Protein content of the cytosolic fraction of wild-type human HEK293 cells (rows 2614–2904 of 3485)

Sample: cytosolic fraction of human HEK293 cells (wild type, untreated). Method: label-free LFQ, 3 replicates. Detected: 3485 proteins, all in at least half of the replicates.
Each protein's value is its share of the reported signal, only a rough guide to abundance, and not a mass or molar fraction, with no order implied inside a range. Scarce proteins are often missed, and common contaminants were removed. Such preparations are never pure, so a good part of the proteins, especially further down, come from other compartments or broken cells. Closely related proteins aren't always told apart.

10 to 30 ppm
gene name	protein id	description	usual location
ADA	P00813	Adenosine deaminase	cell membrane and cell junction
AP1S2	P56377	AP-1 complex subunit sigma-2	Golgi and cytoplasmic vesicle membrane
ATAD2	Q6PL18	ATPase family AAA domain-containing protein 2	nucleus
ATXN7L3B	Q96GX2	Ataxin-7-like protein 3B	cytoplasm
BUB1	O43683	Mitotic checkpoint serine/threonine-protein kinase BUB1	nucleus and chromosome
CASP6	P55212	Caspase-6	cytoplasm and nucleus
CC2D1B	Q5T0F9	Coiled-coil and C2 domain-containing protein 1B	nucleus
CHMP3	Q9Y3E7	Charged multivesicular body protein 3	cytoplasm and cytosol
CHURC1	Q8WUH1	Protein Churchill	
CLP1	Q92989	Polyribonucleotide 5'-hydroxyl-kinase Clp1	nucleus
CPSF7	Q8N684	Cleavage and polyadenylation specificity factor subunit 7	nucleus and cytoplasm
DCTN6	O00399	Dynactin subunit 6	cytoplasm and cytoskeleton
DENND10	Q8TCE6	DENN domain-containing protein 10	late endosome
DIABLO	Q9NR28	Diablo IAP-binding mitochondrial protein	mitochondrion and cytoplasm
DUS2	Q9NX74	tRNA-dihydrouridine(20) synthase [NAD(P)+]-like	cytoplasm and endoplasmic reticulum
EML1	O00423	Echinoderm microtubule-associated protein-like 1	cytoplasm and perinuclear region
EXOSC8	Q96B26	Exosome complex component RRP43	cytoplasm and nucleus
FBXO30	Q8TB52	F-box only protein 30	
FBXO9	Q9UK97	F-box only protein 9	cytoplasm
FRG1	Q14331	Protein FRG1	nucleus and cajal body
GGA1	Q9UJY5	ADP-ribosylation factor-binding protein GGA1	Golgi and endosome membrane
IP6K1	Q92551	Inositol hexakisphosphate kinase 1	cytoplasm and nucleus
KIAA1143	Q96AT1	Uncharacterized protein KIAA1143	
KLHDC4	Q8TBB5	Kelch domain-containing protein 4	
LIN7C	Q9NUP9	Protein lin-7 homolog C	cell membrane and basolateral cell membrane
MAP2K7	O14733	Dual specificity mitogen-activated protein kinase kinase 7	nucleus and cytoplasm
MIER1	Q8N108	Mesoderm induction early response protein 1	nucleus and cytoplasm
MPP1	Q00013	55 kDa erythrocyte membrane protein	cell membrane and cell projection
NDOR1	Q9UHB4	NADPH-dependent diflavin oxidoreductase 1	cytoplasm and perinuclear region
NME7	Q9Y5B8	Nucleoside diphosphate kinase homolog 7	cytoplasm and cytoskeleton
NOL11	Q9H8H0	Nucleolar protein 11	nucleus and nucleolus
NOP10	Q9NPE3	H/ACA ribonucleoprotein complex subunit 3	nucleus and nucleolus
P4HA2	O15460	Prolyl 4-hydroxylase subunit alpha-2	endoplasmic reticulum
PANK2	Q9BZ23	Pantothenate kinase 2, mitochondrial	mitochondrion and nucleus
PPIG	Q13427	Peptidyl-prolyl cis-trans isomerase G	nucleus
PRKAR1B	P31321	cAMP-dependent protein kinase type I-beta regulatory subunit	cell membrane
PRRC2B	Q5JSZ5	Protein PRRC2B	
PTOV1	Q86YD1	Prostate tumor-overexpressed gene 1 protein	cytoplasm and nucleus
RPP25L	Q8N5L8	Ribonuclease P protein subunit p25-like protein	nucleus
RRS1	Q15050	Ribosome biogenesis regulatory protein homolog	nucleus and nucleolus
SCRN2	Q96FV2	Secernin-2	
SDAD1	Q9NVU7	Protein SDA1 homolog	nucleus and nucleolus
SDSL	Q96GA7	Serine dehydratase-like	
SENP8	Q96LD8	Sentrin-specific protease 8	
SMG9	Q9H0W8	Nonsense-mediated mRNA decay factor SMG9	
STK3	Q13188	Serine/threonine-protein kinase 3	cytoplasm and nucleus
TBPL1	P62380	TATA box-binding protein-like 1	cytoplasm and nucleus
THBS2	P35442	Thrombospondin-2	
THOC2	Q8NI27	THO complex subunit 2	nucleus and cytoplasm
TMPO	P42166	Lamina-associated polypeptide 2, isoform alpha	nucleus and chromosome
TUBGCP4	Q9UGJ1	Gamma-tubulin complex component 4	cytoplasm and cytoskeleton
UCKL1	Q9NWZ5	Uridine-cytidine kinase-like 1	cytoplasm and nucleus
ULK3	Q6PHR2	Serine/threonine-protein kinase ULK3	cytoplasm
UPF2	Q9HAU5	Regulator of nonsense transcripts 2	cytoplasm and perinuclear region
VAC14	Q08AM6	Protein VAC14 homolog	endosome membrane and microsome membrane
WDR13	Q9H1Z4	WD repeat-containing protein 13	nucleus
WDR91	A4D1P6	WD repeat-containing protein 91	early endosome membrane and late endosome membrane
WIPI2	Q9Y4P8	WD repeat domain phosphoinositide-interacting protein 2	preautophagosomal structure membrane
WRAP73	Q9P2S5	WD repeat-containing protein WRAP73	cytoplasm and cytoskeleton

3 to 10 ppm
symbol	accession	protein name	usual location
AAMDC	Q9H7C9	Mth938 domain-containing protein	cytoplasm
ABI2	Q9NYB9	Abl interactor 2	cytoplasm and nucleus
ACAT1	P24752	Acetyl-CoA acetyltransferase, mitochondrial	mitochondrion
ADAT2	Q7Z6V5	tRNA-specific adenosine deaminase 2	
ADD2	P35612	Beta-adducin	cytoplasm and cytoskeleton
AHCYL2	Q96HN2	Adenosylhomocysteinase 3	cytoplasm and microsome
AKTIP	Q9H8T0	AKT-interacting protein	cytoplasm and cell membrane
ALAD	P13716	Delta-aminolevulinic acid dehydratase	cytoplasm and cytosol
ALDH18A1	P54886	Delta-1-pyrroline-5-carboxylate synthase	mitochondrion
ALKBH5	Q6P6C2	RNA demethylase ALKBH5	nucleus
ANAPC4	Q9UJX5	Anaphase-promoting complex subunit 4	nucleus
ANGEL2	Q5VTE6	Protein angel homolog 2	
ANK2	Q01484	Ankyrin-2	cytoplasm and cytoskeleton
ANKRD13A	Q8IZ07	Ankyrin repeat domain-containing protein 13A	cell membrane and late endosome
AP1S1	P61966	AP-1 complex subunit sigma-1A	Golgi and cytoplasmic vesicle membrane
APOBEC3C	Q9NRW3	DNA dC->dU-editing enzyme APOBEC-3C	nucleus and cytoplasm
ARAF	P10398	Serine/threonine-protein kinase A-Raf	
ARFIP2	P53365	Arfaptin-2	Golgi
ARID4B	Q4LE39	AT-rich interactive domain-containing protein 4B	nucleus and cytoplasm
ARPIN	Q7Z6K5	Arpin	cell projection and lamellipodium
ATP5F1A	P25705	ATP synthase F(1) complex subunit alpha, mitochondrial	mitochondrion and cell membrane
BAD	Q92934	Bcl2-associated agonist of cell death	mitochondrion and cytoplasm
BAG4	O95429	BAG family molecular chaperone regulator 4	cytoplasm
BCAR1	P56945	Breast cancer anti-estrogen resistance protein 1	cell junction and focal adhesion
BCL10	O95999	B-cell lymphoma/leukemia 10	cytoplasm and perinuclear region
BLOC1S4	Q9NUP1	Biogenesis of lysosome-related organelles complex 1 subunit 4	cytoplasm
BOD1	Q96IK1	Biorientation of chromosomes in cell division protein 1	cytoplasm and cytoskeleton
BOLA1	Q9Y3E2	BolA-like protein 1	mitochondrion
C11orf68	Q9H3H3	UPF0696 protein C11orf68	
CAMK4	Q16566	Calcium/calmodulin-dependent protein kinase type IV	cytoplasm and nucleus
CANX	P27824	Calnexin	endoplasmic reticulum and mitochondrion
CARNMT1	Q8N4J0	Carnosine N-methyltransferase	cytoplasm and cytosol
CASC3	O15234	Protein CASC3	cytoplasm and perinuclear region
CASTOR2	A6NHX0	Cytosolic arginine sensor for mTORC1 subunit 2	cytoplasm and cytosol
CDC25C	P30307	M-phase inducer phosphatase 3	nucleus
CDC40	O60508	Pre-mRNA-processing factor 17	nucleus
CHKA	P35790	Choline kinase alpha	cytoplasm and cytosol
CHTF18	Q8WVB6	Chromosome transmission fidelity protein 18 homolog	nucleus
CIAO2A	Q9H5X1	Cytosolic iron-sulfur assembly component 2A	cytoplasm
CIAO3	Q9H6Q4	Cytosolic iron-sulfur assembly component 3	
CLASP2	O75122	CLIP-associating protein 2	cytoplasm and cytoskeleton
CLINT1	Q14677	Clathrin interactor 1	cytoplasm and perinuclear region
CNN2	Q99439	Calponin-2	
COA4	Q9NYJ1	Cytochrome c oxidase assembly factor 4 homolog, mitochondrial	mitochondrion
CORO1A	P31146	Coronin-1A	cytoplasm and cytoskeleton
CPNE8	Q86YQ8	Copine-8	
CRADD	P78560	Death domain-containing protein CRADD	cytoplasm and nucleus
CRMP1	Q14194	Dihydropyrimidinase-related protein 1	cytoplasm and cytoskeleton
CUSTOS	Q96C57	Protein CUSTOS	nucleus
CUTC	Q9NTM9	Copper homeostasis protein cutC homolog	cytoplasm and nucleus
CXorf38	Q8TB03	Uncharacterized protein CXorf38	
CYFIP2	Q96F07	Cytoplasmic FMR1-interacting protein 2	cytoplasm and nucleus
DCLK1	O15075	Serine/threonine-protein kinase DCLK1	
DCP1A	Q9NPI6	mRNA-decapping enzyme 1A	cytoplasm and p-body
DDX11	Q96FC9	ATP-dependent DNA helicase DDX11	nucleus and nucleolus
DHRS11	Q6UWP2	Dehydrogenase/reductase SDR family member 11	secreted
DHX32	Q7L7V1	Putative pre-mRNA-splicing factor ATP-dependent RNA helicase DHX32	nucleus and mitochondrion
DHX8	Q14562	ATP-dependent RNA helicase DHX8	nucleus
DNA2	P51530	DNA replication ATP-dependent helicase/nuclease DNA2	nucleus and mitochondrion
DNAH11	Q96DT5	Dynein axonemal heavy chain 11	cytoplasm and cytoskeleton
DNAJB6	O75190	DnaJ homolog subfamily B member 6	cytoplasm and perinuclear region
DOP1B	Q9Y3R5	Protein DOP1B	early endosome membrane and Golgi
DPH6	Q7L8W6	Diphthine--ammonia ligase	
DPH7	Q9BTV6	Diphthine methyltransferase	
DYNC1I2	Q13409	Cytoplasmic dynein 1 intermediate chain 2	cytoplasm and cytoskeleton
EAPP	Q56P03	E2F-associated phosphoprotein	cytoplasm and nucleus
ECH1	Q13011	Delta(3,5)-Delta(2,4)-dienoyl-CoA isomerase, mitochondrial	mitochondrion and peroxisome
EEF1AKMT4/EEF1AKMT4-ECE2	P0DPD7	EEF1A lysine methyltransferase 4	
EEFSEC	P57772	Selenocysteine-specific elongation factor	cytoplasm and nucleus
ELP5	Q8TE02	Elongator complex protein 5	nucleus and cytoplasm
EXOC1	Q9NV70	Exocyst complex component 1	midbody and midbody ring
EXOSC4	Q9NPD3	Exosome complex component RRP41	cytoplasm and nucleus
FBXW9	Q5XUX1	F-box/WD repeat-containing protein 9	
FEM1B	Q9UK73	Protein fem-1 homolog B	cytoplasm and nucleus
FIP1L1	Q6UN15	Pre-mRNA 3'-end-processing factor FIP1	nucleus
FKBP2	P26885	Peptidyl-prolyl cis-trans isomerase FKBP2	endoplasmic reticulum
FKBP9	O95302	Peptidyl-prolyl cis-trans isomerase FKBP9	endoplasmic reticulum
FSD1	Q9BTV5	Fibronectin type III and SPRY domain-containing protein 1	cytoplasm and cytoskeleton
FTH1	P02794	Ferritin heavy chain	cytoplasm and lysosome
FTSJ1	Q9UET6	tRNA (cytidine(32)/guanosine(34)-2'-O)-methyltransferase	cytoplasm and nucleus
FYCO1	Q9BQS8	FYVE and coiled-coil domain-containing protein 1	cytoplasmic vesicle and autophagosome
GCC1	Q96CN9	GRIP and coiled-coil domain-containing protein 1	cytoplasm and Golgi
GLUD1	P00367	Glutamate dehydrogenase 1, mitochondrial	mitochondrion and endoplasmic reticulum
GMPR	P36959	GMP reductase 1	
GNB1	P62873	Guanine nucleotide-binding protein G(I)/G(S)/G(T) subunit beta-1	
GNPDA2	Q8TDQ7	Glucosamine-6-phosphate deaminase 2	cytoplasm
GOLGA2	Q08379	Golgin subfamily A member 2	Golgi and endoplasmic reticulum
GOLPH3L	Q9H4A5	Golgi phosphoprotein 3-like	Golgi
GPCPD1	Q9NPB8	Glycerophosphocholine phosphodiesterase GPCPD1	cytoplasm and cytosol
GPN3	Q9UHW5	GPN-loop GTPase 3	
GSKIP	Q9P0R6	GSK3B-interacting protein	cytoplasm and nucleus
GSTT2B/GSTT2	P0CG30	Glutathione S-transferase theta-2B	cytoplasm and cytosol
GTF2A1	P52655	Transcription initiation factor IIA subunit 1	nucleus
GTF2I	P78347	General transcription factor II-I	cytoplasm and nucleus
GTF3C3	Q9Y5Q9	General transcription factor 3C polypeptide 3	nucleus
HAUS1	Q96CS2	HAUS augmin-like complex subunit 1	cytoplasm and cytoskeleton
HAUS7	Q99871	HAUS augmin-like complex subunit 7	cytoplasm and cytoskeleton
HERC2	O95714	E3 ubiquitin-protein ligase HERC2	cytoplasm and cytoskeleton
HMGN5	P82970	High mobility group nucleosome-binding domain-containing protein 5	nucleus
HS1BP3	Q53T59	HCLS1-binding protein 3	
HSPA12A	O43301	Heat shock 70 kDa protein 12A	cytoplasm and nucleus
IARS2	Q9NSE4	Isoleucine--tRNA ligase, mitochondrial	mitochondrion
IFRD2	Q12894	Interferon-related developmental regulator 2	
INPP5B	P32019	Type II inositol 1,4,5-trisphosphate 5-phosphatase	cytoplasm and cytosol
INPPL1	O15357	Phosphatidylinositol 3,4,5-trisphosphate 5-phosphatase 2	cytoplasm and cytosol
INTS11	Q5TA45	Integrator complex subunit 11	nucleus and cytoplasm
KCMF1	Q9P0J7	E3 ubiquitin-protein ligase KCMF1	cytoplasm and late endosome
KHK	P50053	Ketohexokinase	
KIF5C	O60282	Kinesin heavy chain isoform 5C	cytoplasm and cytoskeleton
KIFAP3	Q92845	Kinesin-associated protein 3	
KLHDC3	Q9BQ90	Kelch domain-containing protein 3	cytoplasm
KLHL11	Q9NVR0	Kelch-like protein 11	
KLHL15	Q96M94	Kelch-like protein 15	nucleus
LAMB1	P07942	Laminin subunit beta-1	secreted and extracellular space
LIG4	P49917	DNA ligase 4	nucleus
LONP1	P36776	Lon protease homolog, mitochondrial	mitochondrion
LRRC59	Q96AG4	Leucine-rich repeat-containing protein 59	microsome membrane and endoplasmic reticulum
MAP3K4	Q9Y6R4	Mitogen-activated protein kinase kinase kinase 4	cytoplasm and perinuclear region
MAP7	Q14244	Ensconsin	cytoplasm and perinuclear region
MAP7D1	Q3KQU3	MAP7 domain-containing protein 1	cytoplasm and cytoskeleton
MASTL	Q96GX5	Serine/threonine-protein kinase greatwall	cytoplasm and cytoskeleton
MICALL1	Q8N3F8	MICAL-like protein 1	recycling endosome membrane and late endosome membrane
MLST8	Q9BVC4	Target of rapamycin complex subunit LST8	lysosome and cytoplasm
MMACHC	Q9Y4U1	Cyanocobalamin reductase / alkylcobalamin dealkylase	cytoplasm and cytosol
MPHOSPH6	Q99547	M-phase phosphoprotein 6	nucleus and nucleolus
NAPG	Q99747	Gamma-soluble NSF attachment protein	membrane and Golgi
NAT1	P18440	Arylamine N-acetyltransferase 1	cytoplasm
NCKIPSD	Q9NZQ3	NCK-interacting protein with SH3 domain	nucleus
NECAP1	Q8NC96	Adaptin ear-binding coat-associated protein 1	cytoplasmic vesicle and clathrin-coated vesicle membrane
NFYC	Q13952	Nuclear transcription factor Y subunit gamma	nucleus
NKAP	Q8N5F7	NF-kappa-B-activating protein	nucleus
NMT2	O60551	Glycylpeptide N-tetradecanoyltransferase 2	cytoplasm and membrane
NR3C1	P04150	Glucocorticoid receptor	cytoplasm and nucleus
NSUN5	Q96P11	28S rRNA (cytosine-C(5))-methyltransferase	nucleus and nucleolus
NUF2	Q9BZD4	Kinetochore protein Nuf2	nucleus and chromosome
NUP98	P52948	Nuclear pore complex protein Nup98-Nup96	nucleus and nuclear pore complex
NVL	O15381	Nuclear valosin-containing protein-like	nucleus and nucleoplasm
OBSL1	O75147	Obscurin-like protein 1	cytoplasm and cytoskeleton
OPTN	Q96CV9	Optineurin	cytoplasm and perinuclear region
OSBPL1A	Q9BXW6	Oxysterol-binding protein-related protein 1	late endosome
OSBPL2	Q9H1P3	Oxysterol-binding protein-related protein 2	cytoplasm and cytosol
OSBPL3	Q9H4L5	Oxysterol-binding protein-related protein 3	endoplasmic reticulum and cytoplasm
OSBPL6	Q9BZF3	Oxysterol-binding protein-related protein 6	cytoplasm and cytosol
OTUD7B	Q6GQQ9	OTU domain-containing protein 7B	cytoplasm and nucleus
PARD3	Q8TEW0	Partitioning defective 3 homolog	cytoplasm and endomembrane system
PDE4DIP	Q5VU43	Myomegalin	Golgi and cytoplasm
PHKA2	P46019	Phosphorylase b kinase regulatory subunit alpha, liver isoform	cell membrane
PIK3C3	Q8NEB9	Phosphatidylinositol 3-kinase catalytic subunit type 3	midbody and late endosome
PLK1	P53350	Serine/threonine-protein kinase PLK1	nucleus and chromosome
POLR3K	Q9Y2Y1	DNA-directed RNA polymerase III subunit RPC10	nucleus
POP7	O75817	Ribonuclease P protein subunit p20	nucleus and nucleolus
PPP1R11	O60927	E3 ubiquitin-protein ligase PPP1R11	
PPP1R14C	Q8TAE6	Protein phosphatase 1 regulatory subunit 14C	cytoplasm and membrane
PPP3CB	P16298	Serine/threonine-protein phosphatase 2B catalytic subunit beta isoform	cytoplasm
PRKACB	P22694	cAMP-dependent protein kinase catalytic subunit beta	cytoplasm and cell membrane
PURB	Q96QR8	Transcriptional regulator protein Pur-beta	nucleus
RABAC1	Q9UI14	Prenylated Rab acceptor protein 1	cell membrane and cytoplasm
RABEP2	Q9H5N1	Rab GTPase-binding effector protein 2	cytoplasm and early endosome
RAC3	P60763	Ras-related C3 botulinum toxin substrate 3	cytoplasm and endomembrane system
RAD1	O60671	Cell cycle checkpoint protein RAD1	nucleus
RAD18	Q9NS91	E3 ubiquitin-protein ligase RAD18	nucleus and cytoplasm
RAMAC	Q9BTL3	RNA guanine-N7 methyltransferase activating subunit	nucleus
RAP1B/RAP1BL/RAP1A	P61224	Ras-related protein Rap-1b	cell membrane and cytoplasm
RBM14	Q96PK6	RNA-binding protein 14	nucleus and nucleolus
RCOR1	Q9UKL0	REST corepressor 1	nucleus
REL	Q04864	Proto-oncogene c-Rel	nucleus
RICTOR	Q6R327	Rapamycin-insensitive companion of mTOR	cell membrane and endoplasmic reticulum
RIDA	P52758	2-iminobutanoate/2-iminopropanoate deaminase	cytoplasm and nucleus
RINT1	Q6NUQ1	RAD50-interacting protein 1	cytoplasm and endoplasmic reticulum
RIOK3	O14730	Serine/threonine-protein kinase RIO3	cytoplasm
RNF187	Q5TA31	E3 ubiquitin-protein ligase RNF187	cytoplasm and nucleus
RPIA	P49247	Ribose-5-phosphate isomerase	
RPRD2	Q5VT52	Regulation of nuclear pre-mRNA domain-containing protein 2	
RRM2B	Q7LG56	Ribonucleoside-diphosphate reductase subunit M2 B	cytoplasm and nucleus
RRN3	Q9NYV6	RNA polymerase I-specific transcription initiation factor RRN3	nucleus and nucleolus
RTN4	Q9NQC3	Reticulon-4	endoplasmic reticulum and cell membrane
SCAF8	Q9UPN6	SR-related and CTD-associated factor 8	nucleus
SCP2	P22307	Sterol carrier protein 2	peroxisome and cytoplasm
SCYL2	Q6P3W7	SCY1-like protein 2	cytoplasmic vesicle and clathrin-coated vesicle
SFN	P31947	14-3-3 protein sigma	cytoplasm and nucleus
SMAD4	Q13485	Mothers against decapentaplegic homolog 4	cytoplasm and nucleus
SMG8	Q8ND04	Nonsense-mediated mRNA decay factor SMG8	
SNAP29	O95721	Synaptosomal-associated protein 29	cytoplasm and Golgi
SNF8	Q96H20	Vacuolar-sorting protein SNF8	cytoplasm and endosome membrane
SNX18	Q96RF0	Sorting nexin-18	endomembrane system and endosome membrane
SNX4	O95219	Sorting nexin-4	early endosome membrane
SORBS3	O60504	Vinexin	cell junction and cytoplasm
SPG21	Q9NZD8	Maspardin	cytoplasm and cytosol
TAF7	Q15545	Transcription initiation factor TFIID subunit 7	nucleus
TARBP2	Q15633	RISC-loading complex subunit TARBP2	cytoplasm and perinuclear region
TARS3	A2RTX5	Threonine--tRNA ligase 2, cytoplasmic	cytoplasm and nucleus
TATDN3	Q17R31	Deoxyribonuclease TATDN3	nucleus
TBC1D24	Q9ULP9	TBC1 domain family member 24	cell membrane and cytoplasm
TBCC	Q15814	Tubulin-specific chaperone C	cytoplasm
TBCEL	Q5QJ74	Tubulin-specific chaperone cofactor E-like protein	cytoplasm and cytoskeleton
TCERG1	O14776	Transcription elongation regulator 1	nucleus
TCF25	Q9BQ70	Ribosome quality control complex subunit TCF25	nucleus and cytoplasm
TEX10	Q9NXF1	Testis-expressed protein 10	nucleus and nucleoplasm
TIMM13	Q9Y5L4	Mitochondrial import inner membrane translocase subunit Tim13	mitochondrion
TIPIN	Q9BVW5	TIMELESS-interacting protein	cytoplasm and nucleus
TJP1	Q07157	Tight junction protein 1	cell membrane and cell junction
TLE5	Q08117	TLE family member 5	nucleus
TOLLIP	Q9H0E2	Toll-interacting protein	cytoplasm and endosome
TOM1L2	Q6ZVM7	TOM1-like protein 2	
TRAF6	Q9Y4K3	TNF receptor-associated factor 6	cytoplasm and cell cortex
TRAPPC1	Q9Y5R8	Trafficking protein particle complex subunit 1	Golgi and endoplasmic reticulum
TRAPPC11	Q7Z392	Trafficking protein particle complex subunit 11	Golgi
TRIM27	P14373	Zinc finger protein RFP	nucleus and cytoplasm
TRIM32	Q13049	E3 ubiquitin-protein ligase TRIM32	cytoplasm and mitochondrion
TRMT13	Q9NUP7	tRNA:m(4)X modification enzyme TRM13 homolog	
TSC22D2	O75157	TSC22 domain family protein 2	
TSEN15	Q8WW01	tRNA-splicing endonuclease subunit Sen15	nucleus and nucleolus
UBAP1	Q9NZ09	Ubiquitin-associated protein 1	cytoplasm and cytosol
USP28	Q96RU2	Ubiquitin carboxyl-terminal hydrolase 28	nucleus and nucleoplasm
UTP15	Q8TED0	U3 small nucleolar RNA-associated protein 15 homolog	nucleus and nucleolus
VPS16	Q9H269	Vacuolar protein sorting-associated protein 16 homolog	late endosome membrane and lysosome
VPS18	Q9P253	Vacuolar protein sorting-associated protein 18 homolog	late endosome membrane and lysosome
VPS28	Q9UK41	Vacuolar protein sorting-associated protein 28 homolog	cell membrane and late endosome membrane
WDR6	Q9NNW5	tRNA (34-2'-O)-methyltransferase regulator WDR6	cytoplasm
WDSUB1	Q8N9V3	WD repeat, SAM and U-box domain-containing protein 1	
WTAP	Q15007	Pre-mRNA-splicing regulator WTAP	nucleus and nucleoplasm
XRN1	Q8IZH2	5'-3' exoribonuclease 1	cytoplasm
YLPM1	P49750	YLP motif-containing protein 1	nucleus
YTHDC1	Q96MU7	YTH domain-containing protein 1	nucleus
YTHDF1	Q9BYJ9	YTH domain-containing family protein 1	cytoplasm and p-body
ZFAND1	Q8TCF1	AN1-type zinc finger protein 1	cytoplasm and stress granule
ZFAND6	Q6FIF0	AN1-type zinc finger protein 6	cytoplasm
ZNF330	Q9Y3S2	Zinc finger protein 330	nucleus and nucleolus
ZNF460	Q14592	Zinc finger protein 460	nucleus
ZNF593	O00488	Zinc finger protein 593	nucleus and nucleolus
ZNF787	Q6DD87	Zinc finger protein 787	nucleus
ZWINT	O95229	Outer kinetochore KNL1 complex subunit ZWINT	nucleus and chromosome